## Oryza sativa Os08g0266300 – Os08g0266300 protein [A0A0P0XEB3]

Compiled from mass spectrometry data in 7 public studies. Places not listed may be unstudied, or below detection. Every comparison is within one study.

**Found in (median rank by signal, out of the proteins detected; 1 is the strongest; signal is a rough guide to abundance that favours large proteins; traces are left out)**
* leaf (Oryza sativa with Schizotetranychus oryzae); rank 250 of 510 (1 study)
* seedling; rank 920 of 4200 (1 study)
* leaf; rank 1800 of 7500 (5 studies, 220 to 3700)
* shoot; rank 1500 of 4300 (1 study)
* shoot (Oryza sativa with Rhizoctonia solani); rank 1500 of 4300 (1 study)

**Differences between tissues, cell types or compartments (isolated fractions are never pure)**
* seed vs leaf [Oryza sativa]: 3.1-fold lower (n=3)